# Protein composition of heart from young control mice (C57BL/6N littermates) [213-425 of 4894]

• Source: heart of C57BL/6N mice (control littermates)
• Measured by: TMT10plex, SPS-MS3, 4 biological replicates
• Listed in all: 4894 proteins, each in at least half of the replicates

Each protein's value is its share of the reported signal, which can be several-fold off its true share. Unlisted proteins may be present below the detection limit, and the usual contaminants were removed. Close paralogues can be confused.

gene,description,share (ppm)
Myh14,Myosin-14,800
Pabpc1,Polyadenylate-binding protein 1,800
Nrap,Nebulin-related-anchoring protein,800
Anxa2,Annexin A2,790
Cfl2,Cofilin-2,790
Pdlim5,ENH isoform 1e,790
Ablim1,Actin-binding LIM protein 1,780
Serpina1d,Alpha-1-antitrypsin 1-4,780
Xirp1,Xin actin-binding repeat-containing protein 1,780
Pgm1,Phosphoglucomutase-1,770
Tubb4b,Tubulin beta-4B chain,770
Plin4,Perilipin-4,770
Echs1,"Enoyl-CoA hydratase, mitochondrial",770
Ehd4,EH domain-containing protein 4,760
Gatd3,"Glutamine amidotransferase-like class 1 domain-containing protein 3, mitochondrial",750
Tmod1,Tropomodulin-1,750
Eprs1,Bifunctional glutamate/proline--tRNA ligase,740
Fxr1,RNA-binding protein FXR1,740
Cox6b1,Cytochrome c oxidase subunit 6B1,740
Aifm1,"Apoptosis-inducing factor 1, mitochondrial",740
Pdia4,Protein disulfide-isomerase A4,730
Myo18a,Unconventional myosin-XVIIIa,720
Hnrnpu,Heterogeneous nuclear ribonucleoprotein U,720
Ehd1,EH domain-containing protein 1,720
Speg,Striated muscle-specific serine/threonine-protein kinase,720
Eea1,Early endosome antigen 1,720
Myl6,Myosin light polypeptide 6,720
Prdx2,Peroxiredoxin-2,710
Rpl21,Large ribosomal subunit protein eL21,710
Uba1,Ubiquitin-like modifier-activating enzyme 1,710
Ndufv2,"NADH dehydrogenase [ubiquinone] flavoprotein 2, mitochondrial",700
Cox7a2,"Cytochrome c oxidase subunit 7A2, mitochondrial",700
Ktn1,Kinectin,700
Mrpl12,Large ribosomal subunit protein bL12m,700
Idh3g,"Isocitrate dehydrogenase [NAD] subunit gamma 1, mitochondrial",690
Ndufa6,NADH dehydrogenase [ubiquinone] 1 alpha subcomplex subunit 6,690
Taldo1,Transaldolase,690
Slc25a12,"Electrogenic aspartate/glutamate antiporter SLC25A12, mitochondrial",680
Trim72,Tripartite motif-containing protein 72,680
Apoe,Apolipoprotein E,680
Acot2,"Acyl-coenzyme A thioesterase 2, mitochondrial",660
Ddx5,Probable ATP-dependent RNA helicase DDX5,660
Numa1,Nuclear mitotic apparatus protein 1,660
Dpysl3,Dihydropyrimidinase-related protein 3,660
Hnrnpd,Heterogeneous nuclear ribonucleoprotein D,660
Dctn1,Dynactin subunit 1,660
Acsl1,Long-chain-fatty-acid--CoA ligase 1,660
Opa1,"Dynamin-like GTPase OPA1, mitochondrial",650
Dstn,Destrin,650
Utrn,Utrophin,650
H1-5,Histone H1.5,650
Ech1,"Delta(3,5)-Delta(2,4)-dienoyl-CoA isomerase, mitochondrial",640
Pzp,Pregnancy zone protein,640
Hnrnpa1,Heterogeneous nuclear ribonucleoprotein A1,640
Prdx1,Peroxiredoxin-1,640
Cisd1,CDGSH iron-sulfur domain-containing protein 1,640
Ndufb11,"NADH dehydrogenase [ubiquinone] 1 beta subcomplex subunit 11, mitochondrial",630
Calr,Calreticulin,630
Aldh6a1,"Methylmalonate-semialdehyde/malonate-semialdehyde dehydrogenase [acylating], mitochondrial",630
Col6a2,Collagen alpha-2(VI) chain,630
Nono,Non-POU domain-containing octamer-binding protein,620
H1-0,Histone H1.0,620
Hnrnpk,Heterogeneous nuclear ribonucleoprotein K,620
Unc45b,Protein unc-45 homolog B,620
Anp32a,Acidic leucine-rich nuclear phosphoprotein 32 family member A,620
Taco1,Translational activator of cytochrome c oxidase 1,620
Cct2,T-complex protein 1 subunit beta,620
Ndufs8,"NADH dehydrogenase [ubiquinone] iron-sulfur protein 8, mitochondrial",620
Col6a6,Collagen alpha-6(VI) chain,620
H2ac6/H2ac11/Hist1h2af/…,Histone H2A type 1-C,620
Gpi,Glucose-6-phosphate isomerase,610
Rpl32,Large ribosomal subunit protein eL32,610
Pcca,"Propionyl-CoA carboxylase alpha chain, mitochondrial",600
Ndufa13,NADH dehydrogenase [ubiquinone] 1 alpha subcomplex subunit 13,600
Rpl10a,Ribosomal protein,600
Cpt2,"Carnitine O-palmitoyltransferase 2, mitochondrial",600
Dlst,"Dihydrolipoyllysine-residue succinyltransferase component of 2-oxoglutarate dehydrogenase complex, mitochondrial",600
Coq8a,"Atypical kinase COQ8A, mitochondrial",600
Tpr,Nucleoprotein TPR,600
Ppp2r1a,Serine/threonine-protein phosphatase 2A 65 kDa regulatory subunit A alpha isoform,600
Eif3a,Eukaryotic translation initiation factor 3 subunit A,600
Casq2,Calsequestrin-2,600
Ndufs4,"NADH dehydrogenase [ubiquinone] iron-sulfur protein 4, mitochondrial",600
Rpl13a,Large ribosomal subunit protein uL13,590
Hspb1,Heat shock protein beta-1,590
Coq9,"Ubiquinone biosynthesis protein COQ9, mitochondrial",590
Col6a1,Collagen alpha-1(VI) chain,580
Lap3,Cytosol aminopeptidase,580
Ndufs6,"NADH dehydrogenase [ubiquinone] iron-sulfur protein 6, mitochondrial",580
Rpl28,Large ribosomal subunit protein eL28,580
Ckap4,Cytoskeleton-associated protein 4,570
Park7,Parkinson disease protein 7 homolog,570
Pabpc4,Polyadenylate-binding protein,560
Timm44,Mitochondrial import inner membrane translocase subunit TIM44,560
Fgg,Fibrinogen gamma chain,560
Letm1,Mitochondrial proton/calcium exchanger protein,560
Bag3,BAG family molecular chaperone regulator 3,550
Gsn,Gelsolin,550
Fkbp4,Peptidyl-prolyl cis-trans isomerase FKBP4,550
Khsrp,Far upstream element-binding protein 2,550
Atox1,Copper transport protein ATOX1,550
Ndufs2,"NADH dehydrogenase [ubiquinone] iron-sulfur protein 2, mitochondrial",550
Slc25a13,"Electrogenic aspartate/glutamate antiporter SLC25A13, mitochondrial",550
Clip1,CAP-GLY domain containing linker protein 1,550
Rps3,Small ribosomal subunit protein uS3,540
Txlnb,Beta-taxilin,540
Rps17,Small ribosomal subunit protein eS17,540
Hibch,"3-hydroxyisobutyryl-CoA hydrolase, mitochondrial",540
Cavin2,Caveolae-associated protein 2,540
Ehd2,EH domain-containing protein 2,530
Clybl,"Citramalyl-CoA lyase, mitochondrial",530
Rps15,Small ribosomal subunit protein uS19,530
Tpm4,Tropomyosin alpha-4 chain,530
Rps4x,Small ribosomal subunit protein eS4,530
Sorbs1,Sorbin and SH3 domain containing 1,520
Lamb2,Laminin subunit beta-2,520
Rpl7a,Large ribosomal subunit protein eL8,520
Hk2,Hexokinase-2,520
Slmap,Sarcolemmal membrane-associated protein,520
Rock2,Rho-associated protein kinase 2,520
Psmc3,26S proteasome regulatory subunit 6A,520
Hsp90aa1,Heat shock protein HSP 90-alpha,520
Slk,STE20-like serine/threonine-protein kinase,520
Ndufb9,NADH dehydrogenase [ubiquinone] 1 beta subcomplex subunit 9,520
Rps18,Small ribosomal subunit protein uS13,510
Pygb,"Glycogen phosphorylase, brain form",510
Rps11,Small ribosomal subunit protein uS17,510
Svil,Supervillin,510
Cct6a,T-complex protein 1 subunit zeta,500
Golga4,Golgin subfamily A member 4,500
Ahsg,Alpha-2-HS-glycoprotein,500
Lama4,Laminin subunit alpha-4,500
Ndufs7,"NADH dehydrogenase [ubiquinone] iron-sulfur protein 7, mitochondrial",500
Rps25,Small ribosomal subunit protein eS25,500
Nid1,Nidogen-1,500
Ran,GTP-binding nuclear protein Ran,500
Cavin4,Caveolae-associated protein 4,490
Trap1,"Heat shock protein 75 kDa, mitochondrial",490
Fkbp3,Peptidyl-prolyl cis-trans isomerase FKBP3,490
Rps24,Small ribosomal subunit protein eS24,490
Tacc2,"Transforming, acidic coiled-coil containing protein 2",490
Ndufa8,NADH dehydrogenase [ubiquinone] 1 alpha subcomplex subunit 8,490
Cox4i1,"Cytochrome c oxidase subunit 4 isoform 1, mitochondrial",480
Shmt2,"Serine hydroxymethyltransferase, mitochondrial",480
Wdr1,WD repeat-containing protein 1,480
Csrp3,Cysteine and glycine-rich protein 3,480
Atp5me,"ATP synthase F(0) complex subunit e, mitochondrial",480
Smc1a,Structural maintenance of chromosomes protein 1A,480
Ryr2,Ryanodine receptor 2,480
Usp5,Ubiquitin carboxyl-terminal hydrolase 5,480
Ndrg2,Protein NDRG2,470
Rpl3,Large ribosomal subunit protein uL3,470
Rpl35,Large ribosomal subunit protein uL29,470
Vdac2,Non-selective voltage-gated ion channel VDAC2,470
Ank3,Ankyrin-3,470
Serbp1,SERPINE1 mRNA-binding protein 1,470
Lmnb2,Lamin-B2,470
Psmd11,26S proteasome non-ATPase regulatory subunit 11,470
Ndufs3,"NADH dehydrogenase [ubiquinone] iron-sulfur protein 3, mitochondrial",470
Rpl15,Large ribosomal subunit protein eL15,470
Dctn2,Dynactin subunit 2,470
Map4,Microtubule-associated protein,470
Tcp1,T-complex protein 1 subunit alpha,460
Snd1,Staphylococcal nuclease domain-containing protein 1,460
St13,Hsc70-interacting protein,460
Rpl27,Large ribosomal subunit protein eL27,460
Tjp1,Zona occludens protein 1,460
Slirp,"SRA stem-loop-interacting RNA-binding protein, mitochondrial",460
Purb,Transcriptional regulator protein Pur-beta,460
Pakap,PALM2-AKAP2 fusion protein,450
Pacsin2,Protein kinase C and casein kinase substrate in neurons protein 2,450
Ighg2c,Ig gamma-2A chain C region secreted form,450
Synpo2l,Synaptopodin 2-like protein,450
Akr1b1,Aldo-keto reductase family 1 member B1,440
Aldh4a1,"Delta-1-pyrroline-5-carboxylate dehydrogenase, mitochondrial",440
Col14a1,Collagen alpha-1(XIV) chain,440
Rpl31,Large ribosomal subunit protein eL31,440
Cct5,T-complex protein 1 subunit epsilon,440
Synpo2,Synaptopodin-2,440
Rpl17,Large ribosomal subunit protein uL22,440
Mrpl1,Large ribosomal subunit protein uL1m,430
Aldh1b1,"Aldehyde dehydrogenase X, mitochondrial",430
Raly,RNA-binding protein Raly,430
Dpysl2,Dihydropyrimidinase-related protein 2,430
Ptpn11,Tyrosine-protein phosphatase non-receptor type 11,430
Pfn1,Profilin-1,430
Pdcd6ip,Programmed cell death 6-interacting protein,430
Ctnna3,Catenin alpha-3,430
Hp1bp3,Heterochromatin protein 1-binding protein 3,420
Tuba1a,Tubulin alpha-1A chain,420
Matr3,Matrin-3,420
Rpl30,Large ribosomal subunit protein eL30,420
Hnrnpl,Heterogeneous nuclear ribonucleoprotein L,420
Coro1c,Coronin-1C,420
Parp1,Poly [ADP-ribose] polymerase 1,420
Anxa1,Annexin A1,420
Ddx3x/D1Pas1,ATP-dependent RNA helicase DDX3X,420
Itih4,"Inter alpha-trypsin inhibitor, heavy chain 4",410
Cttn,Src substrate cortactin,410
Calu,Calumenin,410
Palmd,Palmdelphin,410
Calm3/Calm2/Calm1,Calmodulin-3,410
Prkar2a,cAMP-dependent protein kinase type II-alpha regulatory subunit,410
Rps9,Small ribosomal subunit protein uS4,410
Tpt1,Translationally-controlled tumor protein,410
Afdn,Afadin,410
Psma7,Proteasome subunit alpha type-7,410
Ckb,Creatine kinase B-type,410
Acads,"Short-chain specific acyl-CoA dehydrogenase, mitochondrial",410
Acss1,"Acetyl-coenzyme A synthetase 2-like, mitochondrial",410
Ppif,"Peptidyl-prolyl cis-trans isomerase F, mitochondrial",410
Cct4,T-complex protein 1 subunit delta,410
Mypn,Myopalladin,400